I79_015758 Protein dopey-2 in Cricetulus griseus

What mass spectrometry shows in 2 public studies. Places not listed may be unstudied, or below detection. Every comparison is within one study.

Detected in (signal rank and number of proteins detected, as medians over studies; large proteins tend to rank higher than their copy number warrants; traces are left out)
• CHO-K1GS cells [#1900 of 4700 (1 study)]
• CHO-K1 cells [#2500 of 5500 (1 study)]

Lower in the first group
• stationary phase (168 h) vs exponential growth phase (96 h), in non-antibody-producing CHO-K1GS cells grown in shake-flask culture: quantified only in Exponential (n=4)